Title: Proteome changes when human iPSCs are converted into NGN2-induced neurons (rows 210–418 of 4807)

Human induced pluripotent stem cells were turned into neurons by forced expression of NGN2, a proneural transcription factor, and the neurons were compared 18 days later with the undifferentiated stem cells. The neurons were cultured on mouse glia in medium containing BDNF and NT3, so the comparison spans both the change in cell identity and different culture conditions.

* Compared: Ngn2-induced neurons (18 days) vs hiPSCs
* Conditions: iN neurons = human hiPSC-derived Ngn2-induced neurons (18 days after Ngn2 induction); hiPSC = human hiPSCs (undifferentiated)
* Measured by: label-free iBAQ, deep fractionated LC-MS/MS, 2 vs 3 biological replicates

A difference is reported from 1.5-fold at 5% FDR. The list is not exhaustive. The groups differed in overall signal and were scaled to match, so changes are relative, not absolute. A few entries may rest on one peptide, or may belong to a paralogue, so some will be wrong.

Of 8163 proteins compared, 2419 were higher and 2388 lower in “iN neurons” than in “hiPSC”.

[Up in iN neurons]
gene_name,protein_id,factor,consistent_replicates
PLPPR3,Q6T4P5,73×,2/2
AKR1C1,Q04828,73×,2/2
OPHN1,O60890,72×,2/2
MAB21L2,Q9Y586,71×,2/2
CTIF,O43310,71×,2/2
SIRT2,Q8IXJ6,70×,2/2
AGAP2,Q99490,70×,2/2
FAM171A1,Q5VUB5,69×,2/2
GNG3,P63215,68×,2/2
SLC1A2,P43004,68×,2/2
GFAP,P14136,68×,2/2
NID1,P14543,67×,2/2
SEMA3D,O95025,66×,2/2
PCDH10,Q9P2E7,66×,2/2
SPOCK3,Q9BQ16,66×,2/2
CAMK2A,Q9UQM7,66×,2/2
PCSK1N,Q9UHG2,65×,2/2
SRPX,P78539,65×,2/2
MTCL3,Q5TF21,64×,2/2
GNAO1,P09471,63×,2/2
ABAT,P80404,63×,2/2
KALRN,O60229,63×,2/2
SNAP91,O60641,63×,2/2
SYP,P08247,62×,2/2
ADGRG1,Q9Y653,62×,2/2
PPP3CC,P48454,62×,2/2
RTN1,Q16799,62×,2/2
SYN3,O14994,62×,2/2
L1CAM,P32004,62×,2/2
GKAP1,Q5VSY0,62×,2/2
TMEFF2,Q9UIK5,61×,2/2
SNAP25,P60880,61×,2/2
NCALD,P61601,59×,2/2
IGFBP5,P24593,59×,2/2
EPB41L1,Q9H4G0,57×,2/2
EEF1A2,Q05639,57×,2/2
STX1B,P61266,56×,2/2
PDE10A,Q9Y233,56×,2/2
TUBB4A,P04350,55×,2/2
TMEM74B,Q9NUR3,54×,2/2
ATP4A,P20648,54×,2/2
MT-ND4,P03905,54×,2/2
ISLR2,Q6UXK2,54×,2/2
SRGAP3,O43295,53×,2/2
SLC25A14,O95258,53×,2/2
CACNA1B,Q00975,53×,2/2
SYT1,P21579,53×,2/2
EVL,Q9UI08,53×,2/2
H1-10,Q92522,52×,2/2
SLC44A5,Q8NCS7,52×,2/2
ALDH5A1,P51649,52×,2/2
BTBD8,Q5XKL5,52×,2/2
CRAT,P43155,52×,2/2
NRCAM,Q92823,51×,2/2
POMT1,Q9Y6A1,50×,2/2
CPT1A,P50416,49×,2/2
VGF,O15240,49×,2/2
SYVN1,Q86TM6,49×,2/2
GPM6A,P51674,48×,2/2
TMEFF1,Q8IYR6,48×,2/2
SLC4A4,Q9Y6R1,47×,2/2
SEPTIN5,Q99719,47×,2/2
TBC1D24,Q9ULP9,47×,2/2
CD200,P41217,47×,2/2
REEP2,Q9BRK0,47×,2/2
ASAP1,Q9ULH1,46×,2/2
NDRG4,Q9ULP0,46×,2/2
NTM,Q9P121,45×,2/2
CPLX2,Q6PUV4,45×,2/2
P4HTM,Q9NXG6,45×,2/2
ACSL1,P33121,45×,2/2
ZFHX4,Q86UP3,45×,2/2
MAN2B2,Q9Y2E5,44×,2/2
GPC2,Q8N158,43×,2/2
TMEM132E,Q6IEE7,43×,2/2
SLC9A6,Q92581,43×,2/2
TANC2,Q9HCD6,43×,2/2
DACH1,Q9UI36,43×,2/2
NAPB,Q9H115,43×,2/2
RUFY3,Q7L099,43×,2/2
PCDH9,Q9HC56,43×,2/2
BRSK1,Q8TDC3,42×,2/2
TRIM16,O95361,42×,2/2
RBP1,P09455,42×,2/2
NEBL,O76041,42×,2/2
DCLK1,O15075,41×,2/2
CTNNA2,P26232,41×,2/2
CNTN2,Q02246,40×,2/2
SRCIN1,Q9C0H9,40×,2/2
SLC25A51,Q9H1U9,40×,2/2
ULBP3,Q9BZM4,40×,2/2
SYN1,P17600,40×,2/2
CPNE4,Q96A23,39×,2/2
KIFAP3,Q92845,39×,2/2
CFAP299,Q6V702,39×,2/2
TAGLN3,Q9UI15,39×,2/2
NBDY,A0A0U1RRE5,38×,2/2

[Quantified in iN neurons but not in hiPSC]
symbol,accession,replicates_detected
AGPAT3,Q9NRZ7,2/2
CYB561,P49447,2/2
GRIA4,P48058,2/2
PRRT1,Q99946,2/2
SYT4,Q9H2B2,2/2
LIX1L,Q8IVB5,2/2
ONECUT3,O60422,2/2
PIANP,Q8IYJ0,2/2
ECEL1,O95672,2/2
RANBP17,Q9H2T7,2/2
BDNF,P23560,2/2
RUSC1,Q9BVN2,2/2
DNAJC12,Q9UKB3,2/2
SPHKAP,Q2M3C7,2/2

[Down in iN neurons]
gene,accession,factor,consistent_replicates
MATN2,O00339,40×,2/2
PKP2,Q99959,40×,2/2
CDC42SE1,Q9NRR8,39×,2/2
PMAIP1,Q13794,39×,2/2
SMTN,P53814,39×,2/2
DPPA4,Q7L190,38×,2/2
UMAD1,C9J7I0,38×,2/2
L1TD1,Q5T7N2,37×,2/2
SH3D19,Q5HYK7,37×,2/2
EPCAM,P16422,36×,2/2
TJP2,Q9UDY2,36×,2/2
MAP7,Q14244,36×,2/2
SPINT1,O43278,35×,2/2
AZGP1,P25311,35×,2/2
CHST4,Q8NCG5,34×,2/2
APOBEC3B,Q9UH17,34×,2/2
KCTD14,Q9BQ13,33×,2/2
ESCO2,Q56NI9,33×,2/2
CHEK1,O14757,33×,2/2
DAPK3,O43293,32×,2/2
PAWR,Q96IZ0,32×,2/2
ACOT11,Q8WXI4,32×,2/2
ID3,Q02535,32×,2/2
NOPCHAP1,Q8N5I9,30×,2/2
SINHCAF,Q9NP50,30×,2/2
KRT19,P08727,30×,2/2
ZNHIT3,Q15649,30×,2/2
SNAP23,O00161,30×,2/2
HMMR,O75330,30×,2/2
ARHGEF5,Q12774,30×,2/2
CRCP,O75575,30×,2/2
KRT8,P05787,30×,2/2
DLGAP5,Q15398,29×,2/2
WWOX,Q9NZC7,29×,2/2
RNF167,Q9H6Y7,29×,2/2
KNSTRN,Q9Y448,29×,2/2
ZNF483,Q8TF39,29×,2/2
LRAT,O95237,29×,2/2
COA4,Q9NYJ1,29×,2/2
MIS18BP1,Q6P0N0,29×,2/2
UROD,P06132,28×,2/2
LSR,Q86X29,28×,2/2
MELK,Q14680,28×,2/2
ESRP1,Q6NXG1,27×,2/2
TCEAL8,Q8IYN2,27×,2/2
DPH6,Q7L8W6,27×,2/2
LCAT,P04180,27×,2/2
GPLD1,P80108,26×,2/2
TTK,P33981,26×,2/2
ASTE1,Q2TB18,26×,2/2
CCNA2,P20248,26×,2/2
INCENP,Q9NQS7,26×,2/2
MME,P08473,26×,2/2
KRT18,P05783,25×,2/2
DSCC1,Q9BVC3,25×,2/2
TGIF1,Q15583,25×,2/2
P0DOX8,P0DOX8,25×,2/2
UQCC3,Q6UW78,25×,2/2
ARHGAP4,P98171,25×,2/2
POLR1H,Q9P1U0,25×,2/2
ZWINT,O95229,24×,2/2
GINS2,Q9Y248,24×,2/2
TRIP6,Q15654,24×,2/2
GPR143,P51810,24×,2/2
C6orf132,Q5T0Z8,24×,2/2
MPV17L2,Q567V2,23×,2/2
DNMT3B,Q9UBC3,23×,2/2
STOML3,Q8TAV4,23×,2/2
RBPMS2,Q6ZRY4,23×,2/2
AASDH,Q4L235,22×,2/2
PHLDB2,Q86SQ0,22×,2/2
RBM47,A0AV96,22×,2/2
ERCC6L,Q2NKX8,22×,2/2
CGNL1,Q0VF96,22×,2/2
GFPT2,O94808,22×,2/2
PLSCR1,O15162,22×,2/2
EPHA1,P21709,21×,2/2
PTTG1,O95997,21×,2/2
ST14,Q9Y5Y6,21×,2/2
ESPL1,Q14674,21×,2/2
KRT7,P08729,21×,2/2
SUPT4H1,P63272,21×,2/2
SIX5,Q8N196,21×,2/2
SPAG5,Q96R06,21×,2/2
RRM2,P31350,20×,2/2
CENPE,Q02224,20×,2/2
EEF1AKMT4-ECE2,P0DPD8,20×,2/2
POLR3G,O15318,20×,2/2
TWSG1,Q9GZX9,20×,2/2
RPS19BP1,Q86WX3,20×,2/2
LRRC42,Q9Y546,20×,2/2
CCDC59,Q9P031,20×,2/2
SMPDL3B,Q92485,20×,2/2
STAP2,Q9UGK3,20×,2/2
ZNF813,Q6ZN06,20×,2/2
MITD1,Q8WV92,19×,2/2
LEFTY1,O75610,19×,2/2
BUB1,O43683,19×,2/2